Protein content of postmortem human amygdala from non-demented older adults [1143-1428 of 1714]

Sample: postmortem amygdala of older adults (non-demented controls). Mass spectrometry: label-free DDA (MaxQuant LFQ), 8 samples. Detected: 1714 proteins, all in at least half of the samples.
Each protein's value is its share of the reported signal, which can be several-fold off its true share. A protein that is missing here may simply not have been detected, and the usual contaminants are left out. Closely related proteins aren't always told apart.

PALM Paralemmin-1 [O75781] — 110 ppm
WIPI2 WD repeat domain phosphoinositide-interacting protein 2 [Q9Y4P8] — 110 ppm
PFDN4 Prefoldin subunit 4 [Q9NQP4] — 110 ppm
ABLIM2 Actin-binding LIM protein 2 [Q6H8Q1] — 110 ppm
CASKIN1 Caskin-1 [Q8WXD9] — 110 ppm
GCDH Glutaryl-CoA dehydrogenase, mitochondrial [Q92947] — 110 ppm
DPP3 Dipeptidyl peptidase 3 [Q9NY33] — 110 ppm
DDX3X ATP-dependent RNA helicase DDX3X [O00571] — 110 ppm
COPS7A COP9 signalosome complex subunit 7a [Q9UBW8] — 110 ppm
ATXN10 Ataxin-10 [Q9UBB4] — 110 ppm
KHSRP Far upstream element-binding protein 2 [Q92945] — 110 ppm
AGT Angiotensinogen [P01019] — 110 ppm
KIF5B Kinesin-1 heavy chain [P33176] — 110 ppm
IPO7 Importin-7 [O95373] — 110 ppm
LGI1 Leucine-rich glioma-inactivated protein 1 [O95970] — 110 ppm
OAT Ornithine aminotransferase, mitochondrial [P04181] — 110 ppm
NCALD Neurocalcin-delta [P61601] — 110 ppm
NONO Non-POU domain-containing octamer-binding protein [Q15233] — 110 ppm
ACTA1 Actin, alpha skeletal muscle [P68133] — 110 ppm
CLIP2 CAP-Gly domain-containing linker protein 2 [Q9UDT6] — 110 ppm
SRSF2 Serine/arginine-rich splicing factor 2 [Q01130] — 100 ppm
PTGR2 Prostaglandin reductase 2 [Q8N8N7] — 100 ppm
CMBL Carboxymethylenebutenolidase homolog [Q96DG6] — 100 ppm
HSPB6 Heat shock protein beta-6 [O14558] — 100 ppm
EIF3A Eukaryotic translation initiation factor 3 subunit A [Q14152] — 100 ppm
BCAP31 B-cell receptor-associated protein 31 [P51572] — 100 ppm
PMP2 Myelin P2 protein [P02689] — 100 ppm
FMOD Fibromodulin [Q06828] — 100 ppm
SLC25A25 Mitochondrial adenyl nucleotide antiporter SLC25A25 [Q6KCM7] — 100 ppm
PSPC1 Paraspeckle component 1 [Q8WXF1] — 100 ppm
PHYHIPL Phytanoyl-CoA hydroxylase-interacting protein-like [Q96FC7] — 100 ppm
LRP1 Prolow-density lipoprotein receptor-related protein 1 [Q07954] — 100 ppm
RO60 RNA-binding protein RO60 [P10155] — 100 ppm
PPFIA3 Liprin-alpha-3 [O75145] — 100 ppm
CASK Peripheral plasma membrane protein CASK [O14936] — 100 ppm
ATP6AP1 V-type proton ATPase subunit S1 [Q15904] — 100 ppm
GYG1 Glycogenin-1 [P46976] — 100 ppm
SCFD1 Sec1 family domain-containing protein 1 [Q8WVM8] — 100 ppm
RPS19 Small ribosomal subunit protein eS19 [P39019] — 100 ppm
EEA1 Early endosome antigen 1 [Q15075] — 100 ppm
MYO18A Unconventional myosin-XVIIIa [Q92614] — 100 ppm
PPM1H Protein phosphatase 1H [Q9ULR3] — 100 ppm
SLC44A2 Choline transporter-like protein 2 [Q8IWA5] — 100 ppm
PLCXD3 PI-PLC X domain-containing protein 3 [Q63HM9] — 100 ppm
BCL2L13 Bcl-2-like protein 13 [Q9BXK5] — 100 ppm
NTM Neurotrimin [Q9P121] — 100 ppm
MCCC2 Methylcrotonoyl-CoA carboxylase beta chain, mitochondrial [Q9HCC0] — 100 ppm
DGLUCY D-glutamate cyclase, mitochondrial [Q7Z3D6] — 100 ppm
GAS7 Growth arrest-specific protein 7 [O60861] — 100 ppm
TMEM263 Transmembrane protein 263 [Q8WUH6] — 100 ppm
WASF3 Actin-binding protein WASF3 [Q9UPY6] — 99 ppm
SNX12 Sorting nexin-12 [Q9UMY4] — 99 ppm
CAMK4 Calcium/calmodulin-dependent protein kinase type IV [Q16566] — 99 ppm
MARS1 Methionine--tRNA ligase, cytoplasmic [P56192] — 99 ppm
DPP10 Inactive dipeptidyl peptidase 10 [Q8N608] — 98 ppm
STK32C Serine/threonine-protein kinase 32C [Q86UX6] — 98 ppm
ARHGEF7 Rho guanine nucleotide exchange factor 7 [Q14155] — 98 ppm
NMT1 Glycylpeptide N-tetradecanoyltransferase 1 [P30419] — 98 ppm
SPARCL1 SPARC-like protein 1 [Q14515] — 98 ppm
PDHX Pyruvate dehydrogenase protein X component, mitochondrial [O00330] — 98 ppm
DIRAS2 GTP-binding protein Di-Ras2 [Q96HU8] — 98 ppm
BAG6 Large proline-rich protein BAG6 [P46379] — 98 ppm
HUWE1 E3 ubiquitin-protein ligase HUWE1 [Q7Z6Z7] — 98 ppm
ISOC1 Isochorismatase domain-containing protein 1 [Q96CN7] — 98 ppm
ADAM23 Disintegrin and metalloproteinase domain-containing protein 23 [O75077] — 97 ppm
GDAP1L1 Ganglioside-induced differentiation-associated protein 1-like 1 [Q96MZ0] — 97 ppm
SCP2 Sterol carrier protein 2 [P22307] — 97 ppm
GNA13 Guanine nucleotide-binding protein subunit alpha-13 [Q14344] — 97 ppm
CUL2 Cullin-2 [Q13617] — 97 ppm
FKBP3 Peptidyl-prolyl cis-trans isomerase FKBP3 [Q00688] — 97 ppm
CD200 OX-2 membrane glycoprotein [P41217] — 97 ppm
TIMM50 Mitochondrial import inner membrane translocase subunit TIM50 [Q3ZCQ8] — 97 ppm
CAPG Macrophage-capping protein [P40121] — 97 ppm
SHTN1 Shootin-1 [A0MZ66] — 97 ppm
WASL Actin nucleation-promoting factor WASL [O00401] — 96 ppm
COPZ1 Coatomer subunit zeta-1 [P61923] — 96 ppm
USO1 General vesicular transport factor p115 [O60763] — 96 ppm
IARS2 Isoleucine--tRNA ligase, mitochondrial [Q9NSE4] — 96 ppm
C3 Complement C3 [P01024] — 96 ppm
SNX1 Sorting nexin-1 [Q13596] — 96 ppm
TSG101 Tumor susceptibility gene 101 protein [Q99816] — 96 ppm
PSMB7 Proteasome subunit beta type-7 [Q99436] — 95 ppm
TSFM Elongation factor Ts, mitochondrial [P43897] — 95 ppm
LGALS3BP Galectin-3-binding protein [Q08380] — 95 ppm
CDC42BPB Serine/threonine-protein kinase MRCK beta [Q9Y5S2] — 95 ppm
MMUT Methylmalonyl-CoA mutase, mitochondrial [P22033] — 95 ppm
BOLA2 BolA-like protein 2 [Q9H3K6] — 94 ppm
LARS1 Leucine--tRNA ligase, cytoplasmic [Q9P2J5] — 94 ppm
VPS26B Vacuolar protein sorting-associated protein 26B [Q4G0F5] — 94 ppm
MPST 3-mercaptopyruvate sulfurtransferase [P25325] — 94 ppm
DCTN3 Dynactin subunit 3 [O75935] — 94 ppm
SPART Spartin [Q8N0X7] — 94 ppm
ECHDC1 Ethylmalonyl-CoA decarboxylase [Q9NTX5] — 94 ppm
BPHL Serine hydrolase BPHL [Q86WA6] — 94 ppm
RAB3B Ras-related protein Rab-3B [P20337] — 93 ppm
SERPINA1 Alpha-1-antitrypsin [P01009] — 93 ppm
CTTN Src substrate cortactin [Q14247] — 93 ppm
TRAPPC3 Trafficking protein particle complex subunit 3 [O43617] — 93 ppm
NOVA2 RNA-binding protein Nova-2 [Q9UNW9] — 93 ppm
HNRNPDL Heterogeneous nuclear ribonucleoprotein D-like [O14979] — 93 ppm
FAM162A Protein FAM162A [Q96A26] — 92 ppm
CUL5 Cullin-5 [Q93034] — 92 ppm
DYNC1LI1 Cytoplasmic dynein 1 light intermediate chain 1 [Q9Y6G9] — 92 ppm
EPS15L1 Epidermal growth factor receptor substrate 15-like 1 [Q9UBC2] — 92 ppm
AHNAK2 Protein AHNAK2 [Q8IVF2] — 92 ppm
OPTN Optineurin [Q96CV9] — 92 ppm
CIT Citron Rho-interacting kinase [O14578] — 92 ppm
PGM3 Phosphoacetylglucosamine mutase [O95394] — 92 ppm
CNTNAP2 Contactin-associated protein-like 2 [Q9UHC6] — 91 ppm
KCTD16 BTB/POZ domain-containing protein KCTD16 [Q68DU8] — 91 ppm
CPNE1 Copine-1 [Q99829] — 91 ppm
ACADS Short-chain specific acyl-CoA dehydrogenase, mitochondrial [P16219] — 91 ppm
ARCN1 Coatomer subunit delta [P48444] — 91 ppm
ENPP6 Glycerophosphocholine cholinephosphodiesterase ENPP6 [Q6UWR7] — 91 ppm
MINK1 Misshapen-like kinase 1 [Q8N4C8] — 91 ppm
PAM Peptidyl-glycine alpha-amidating monooxygenase [P19021] — 91 ppm
NT5DC3 5'-nucleotidase domain-containing protein 3 [Q86UY8] — 91 ppm
KLC1 Kinesin light chain 1 [Q07866] — 91 ppm
IST1 IST1 homolog [P53990] — 91 ppm
REEP5 Receptor expression-enhancing protein 5 [Q00765] — 91 ppm
GART Trifunctional purine biosynthetic protein adenosine-3 [P22102] — 90 ppm
GSTK1 Glutathione S-transferase kappa 1 [Q9Y2Q3] — 90 ppm
UFD1 Ubiquitin recognition factor in ER-associated degradation protein 1 [Q92890] — 90 ppm
SERPINA3 Alpha-1-antichymotrypsin [P01011] — 90 ppm
PALS2 Protein PALS2 [Q9NZW5] — 90 ppm
TBCD Tubulin-specific chaperone D [Q9BTW9] — 90 ppm
ESYT1 Extended synaptotagmin-1 [Q9BSJ8] — 90 ppm
ATG7 Ubiquitin-like modifier-activating enzyme ATG7 [O95352] — 90 ppm
ALYREF THO complex subunit 4 [Q86V81] — 90 ppm
AHCYL2 Adenosylhomocysteinase 3 [Q96HN2] — 90 ppm
PEX5L PEX5-related protein [Q8IYB4] — 90 ppm
TMEM126A Transmembrane protein 126A [Q9H061] — 89 ppm
H1-4/H1-3 Histone H1.4 [P10412] — 89 ppm
RAB4B Ras-related protein Rab-4B [P61018] — 89 ppm
SNRPD3 Small nuclear ribonucleoprotein Sm D3 [P62318] — 89 ppm
RTCA RNA 3'-terminal phosphate cyclase [O00442] — 89 ppm
GIT1 ARF GTPase-activating protein GIT1 [Q9Y2X7] — 89 ppm
RPS16 Small ribosomal subunit protein uS9 [P62249] — 89 ppm
ECI1 Enoyl-CoA delta isomerase 1, mitochondrial [P42126] — 89 ppm
DNM2 Dynamin-2 [P50570] — 89 ppm
ADAP1 Arf-GAP with dual PH domain-containing protein 1 [O75689] — 88 ppm
DDAH2 Putative hydrolase DDAH2 [O95865] — 88 ppm
ATOX1 Copper transport protein ATOX1 [O00244] — 88 ppm
SEC31A Protein transport protein Sec31A [O94979] — 88 ppm
SLC7A14 Solute carrier family 7 member 14 [Q8TBB6] — 88 ppm
DCTN4 Dynactin subunit 4 [Q9UJW0] — 88 ppm
PPM1F Protein phosphatase 1F [P49593] — 87 ppm
TMEM30A Cell cycle control protein 50A [Q9NV96] — 87 ppm
CAPN2 Calpain-2 catalytic subunit [P17655] — 87 ppm
UBQLN1 Ubiquilin-1 [Q9UMX0] — 87 ppm
KARS1 Lysine--tRNA ligase [Q15046] — 86 ppm
ASS1 Argininosuccinate synthase [P00966] — 86 ppm
ROCK2 Rho-associated protein kinase 2 [O75116] — 86 ppm
SLC8A2 Sodium/calcium exchanger 2 [Q9UPR5] — 86 ppm
RBX1 E3 ubiquitin-protein ligase RBX1 [P62877] — 86 ppm
ARF5 ADP-ribosylation factor 5 [P84085] — 86 ppm
TINAGL1 Tubulointerstitial nephritis antigen-like [Q9GZM7] — 86 ppm
MAPRE3 Microtubule-associated protein RP/EB family member 3 [Q9UPY8] — 85 ppm
KGD4 Alpha-ketoglutarate dehydrogenase component 4 [P82909] — 85 ppm
RPL9 Large ribosomal subunit protein uL6 [P32969] — 85 ppm
VPS4A Vacuolar protein sorting-associated protein 4A [Q9UN37] — 84 ppm
COL4A2 Collagen alpha-2(IV) chain [P08572] — 84 ppm
CARM1 Histone-arginine methyltransferase CARM1 [Q86X55] — 84 ppm
H3-7 Histone H3-7 [Q5TEC6] — 84 ppm
PRKRA Interferon-inducible double-stranded RNA-dependent protein kinase activator A [O75569] — 84 ppm
STK24/STK26 Serine/threonine-protein kinase 24 [Q9Y6E0] — 84 ppm
MAP4 Microtubule-associated protein 4 [P27816] — 84 ppm
WDR44 WD repeat-containing protein 44 [Q5JSH3] — 84 ppm
MTCL3 Microtubule cross-linking factor 3 [Q5TF21] — 84 ppm
TARDBP TAR DNA-binding protein 43 [Q13148] — 84 ppm
DDX6 Probable ATP-dependent RNA helicase DDX6 [P26196] — 84 ppm
BGN Biglycan [P21810] — 83 ppm
S100A16 Protein S100-A16 [Q96FQ6] — 83 ppm
NECAB1 N-terminal EF-hand calcium-binding protein 1 [Q8N987] — 83 ppm
DHX9 ATP-dependent RNA helicase A [Q08211] — 83 ppm
CKAP5 Cytoskeleton-associated protein 5 [Q14008] — 83 ppm
PPP1CA Serine/threonine-protein phosphatase PP1-alpha catalytic subunit [P62136] — 83 ppm
HSDL1 Inactive hydroxysteroid dehydrogenase-like protein 1 [Q3SXM5] — 83 ppm
CHMP4B Charged multivesicular body protein 4b [Q9H444] — 82 ppm
RUVBL2 RuvB-like 2 [Q9Y230] — 82 ppm
RARS1 Arginine--tRNA ligase, cytoplasmic [P54136] — 82 ppm
EIF2S3/EIF2S3B Eukaryotic translation initiation factor 2 subunit 3 [P41091] — 82 ppm
GRIPAP1 GRIP1-associated protein 1 [Q4V328] — 82 ppm
FTH1 Ferritin heavy chain [P02794] — 82 ppm
CSDE1 Cold shock domain-containing protein E1 [O75534] — 82 ppm
TSNAX Translin-associated protein X [Q99598] — 82 ppm
SCAMP5 Secretory carrier-associated membrane protein 5 [Q8TAC9] — 82 ppm
DTNA Dystrobrevin alpha [Q9Y4J8] — 82 ppm
HTRA2 Serine protease HTRA2, mitochondrial [O43464] — 82 ppm
RTN3 Reticulon-3 [O95197] — 81 ppm
NRXN1 Neurexin-1 [Q9ULB1] — 81 ppm
UPF1 Regulator of nonsense transcripts 1 [Q92900] — 81 ppm
SMS Spermine synthase [P52788] — 81 ppm
NCKIPSD NCK-interacting protein with SH3 domain [Q9NZQ3] — 81 ppm
COPB1 Coatomer subunit beta [P53618] — 81 ppm
HDLBP Vigilin [Q00341] — 80 ppm
FDXR NADPH:adrenodoxin oxidoreductase, mitochondrial [P22570] — 80 ppm
GCLC Glutamate--cysteine ligase catalytic subunit [P48506] — 80 ppm
TSC22D1 TSC22 domain family protein 1 [Q15714] — 80 ppm
TMOD1 Tropomodulin-1 [P28289] — 80 ppm
PRKCE Protein kinase C epsilon type [Q02156] — 80 ppm
STUB1 E3 ubiquitin-protein ligase CHIP [Q9UNE7] — 80 ppm
TTC7B Tetratricopeptide repeat protein 7B [Q86TV6] — 80 ppm
FLNA Filamin-A [P21333] — 79 ppm
RAB6B Ras-related protein Rab-6B [Q9NRW1] — 79 ppm
STUM Protein stum homolog [Q69YW2] — 79 ppm
DCTN5 Dynactin subunit 5 [Q9BTE1] — 79 ppm
AMPD2 AMP deaminase 2 [Q01433] — 79 ppm
SCN2A Sodium channel protein type 2 subunit alpha [Q99250] — 79 ppm
HARS1 Histidine--tRNA ligase, cytoplasmic [P12081] — 79 ppm
CMAS N-acylneuraminate cytidylyltransferase [Q8NFW8] — 79 ppm
PGM2 Phosphopentomutase [Q96G03] — 79 ppm
EIF3F Eukaryotic translation initiation factor 3 subunit F [O00303] — 79 ppm
DDX17 Probable ATP-dependent RNA helicase DDX17 [Q92841] — 79 ppm
RPL10A Large ribosomal subunit protein uL1 [P62906] — 79 ppm
ATP6V1G1 V-type proton ATPase subunit G 1 [O75348] — 78 ppm
ARFGAP1 ADP-ribosylation factor GTPase-activating protein 1 [Q8N6T3] — 78 ppm
RAB21 Ras-related protein Rab-21 [Q9UL25] — 78 ppm
CAB39 Calcium-binding protein 39 [Q9Y376] — 78 ppm
PLD3 5'-3' exonuclease PLD3 [Q8IV08] — 78 ppm
EIF3B Eukaryotic translation initiation factor 3 subunit B [P55884] — 78 ppm
TIMM10 Mitochondrial import inner membrane translocase subunit Tim10 [P62072] — 78 ppm
PHACTR1 Phosphatase and actin regulator 1 [Q9C0D0] — 78 ppm
SPTBN4 Spectrin beta chain, non-erythrocytic 4 [Q9H254] — 78 ppm
GSPT1 Eukaryotic peptide chain release factor GTP-binding subunit ERF3A [P15170] — 78 ppm
CAPRIN1 Caprin-1 [Q14444] — 77 ppm
GAMT Guanidinoacetate N-methyltransferase [Q14353] — 77 ppm
MTX2 Metaxin-2 [O75431] — 77 ppm
FGF1 Fibroblast growth factor 1 [P05230] — 77 ppm
ERMN Ermin [Q8TAM6] — 77 ppm
APLP1 Amyloid beta precursor like protein 1 [P51693] — 77 ppm
ACAA1 3-ketoacyl-CoA thiolase, peroxisomal [P09110] — 76 ppm
RAD23B UV excision repair protein RAD23 homolog B [P54727] — 76 ppm
KTN1 Kinectin [Q86UP2] — 76 ppm
FSD1L FSD1-like protein [Q9BXM9] — 76 ppm
BCAS1 Breast carcinoma-amplified sequence 1 [O75363] — 76 ppm
SAMM50 Sorting and assembly machinery component 50 homolog [Q9Y512] — 76 ppm
SUCLG2 Succinate--CoA ligase [GDP-forming] subunit beta, mitochondrial [Q96I99] — 76 ppm
UBA3 NEDD8-activating enzyme E1 catalytic subunit [Q8TBC4] — 76 ppm
UGGT1 UDP-glucose:glycoprotein glucosyltransferase 1 [Q9NYU2] — 76 ppm
ILF3 Interleukin enhancer-binding factor 3 [Q12906] — 76 ppm
EIF3D Eukaryotic translation initiation factor 3 subunit D [O15371] — 76 ppm
RABEP1 Rab GTPase-binding effector protein 1 [Q15276] — 75 ppm
PRCP Lysosomal Pro-X carboxypeptidase [P42785] — 75 ppm
EXOC7 Exocyst complex component 7 [Q9UPT5] — 75 ppm
CETN2 Centrin-2 [P41208] — 75 ppm
ABHD11 sn-1-specific diacylglycerol lipase ABHD11 [Q8NFV4] — 75 ppm
ABHD14B Putative protein-lysine deacylase ABHD14B [Q96IU4] — 75 ppm
ECI2 Enoyl-CoA delta isomerase 2 [O75521] — 75 ppm
BPNT1 3'(2'),5'-bisphosphate nucleotidase 1 [O95861] — 74 ppm
LYPLAL1 Lysophospholipase-like protein 1 [Q5VWZ2] — 74 ppm
IGBP1 Immunoglobulin-binding protein 1 [P78318] — 74 ppm
ETFDH Electron transfer flavoprotein-ubiquinone oxidoreductase, mitochondrial [Q16134] — 74 ppm
SCARB2 Lysosome membrane protein 2 [Q14108] — 74 ppm
LRSAM1 E3 ubiquitin-protein ligase LRSAM1 [Q6UWE0] — 73 ppm
ACSS1 Acetyl-coenzyme A synthetase 2-like, mitochondrial [Q9NUB1] — 73 ppm
UCHL3 Ubiquitin carboxyl-terminal hydrolase isozyme L3 [P15374] — 73 ppm
NACA Nascent polypeptide-associated complex subunit alpha, muscle-specific form [E9PAV3] — 73 ppm
INPP1 Inositol polyphosphate 1-phosphatase [P49441] — 73 ppm
KYAT1 Kynurenine--oxoglutarate transaminase 1 [Q16773] — 72 ppm
AASDHPPT L-aminoadipate-semialdehyde dehydrogenase-phosphopantetheinyl transferase [Q9NRN7] — 72 ppm
SNX2 Sorting nexin-2 [O60749] — 72 ppm
ANKFY1 Rabankyrin-5 [Q9P2R3] — 72 ppm
SULT4A1 Sulfotransferase 4A1 [Q9BR01] — 72 ppm
MACF1 Microtubule-actin cross-linking factor 1, isoforms 1/2/3/4/5 [Q9UPN3] — 71 ppm
CARS1 Cysteine--tRNA ligase, cytoplasmic [P49589] — 71 ppm
ETF1 Eukaryotic peptide chain release factor subunit 1 [P62495] — 71 ppm
GNG12 Guanine nucleotide-binding protein G(I)/G(S)/G(O) subunit gamma-12 [Q9UBI6] — 71 ppm
PDPK1/PDPK2P 3-phosphoinositide-dependent protein kinase 1 [O15530] — 71 ppm
DNAJB1 DnaJ homolog subfamily B member 1 [P25685] — 71 ppm
HSPB8 Heat shock protein beta-8 [Q9UJY1] — 71 ppm
TIPRL TIP41-like protein [O75663] — 71 ppm
GCA Grancalcin [P28676] — 71 ppm
PI4KA Phosphatidylinositol 4-kinase alpha [P42356] — 70 ppm
UQCR10 Cytochrome b-c1 complex subunit 9 [Q9UDW1] — 70 ppm
SNX4 Sorting nexin-4 [O95219] — 70 ppm
AK2 Adenylate kinase 2, mitochondrial [P54819] — 70 ppm
NUMBL Numb-like protein [Q9Y6R0] — 70 ppm
ITGAV Integrin alpha-V [P06756] — 70 ppm
PHAF1 Phagosome assembly factor 1 [Q9BSU1] — 70 ppm
OSBP Oxysterol-binding protein 1 [P22059] — 69 ppm
CRABP1 Cellular retinoic acid-binding protein 1 [P29762] — 69 ppm
SIRT3 NAD-dependent protein deacetylase sirtuin-3, mitochondrial [Q9NTG7] — 69 ppm
COL6A1 Collagen alpha-1(VI) chain [P12109] — 69 ppm
ILVBL 2-hydroxyacyl-CoA lyase 2 [A1L0T0] — 69 ppm
SVIP Small VCP/p97-interacting protein [Q8NHG7] — 69 ppm